Title: GTPase Der (der) in Clostridioides difficile

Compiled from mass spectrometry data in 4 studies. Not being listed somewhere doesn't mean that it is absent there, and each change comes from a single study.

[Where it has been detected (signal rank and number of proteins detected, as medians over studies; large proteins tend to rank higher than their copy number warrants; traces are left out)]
  cultured cells (Clostridioides difficile with Agathobacter rectalis) — #280 of 1700 (1 study)
  cultured cells — #280 of 1600 (3 studies, 190 to 360)

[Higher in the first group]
  spores of Clostridioides difficile 630 vs vegetative cells of Clostridioides difficile 630 grown in culture; spores vs vegetative cells: 2.9-fold (n=3)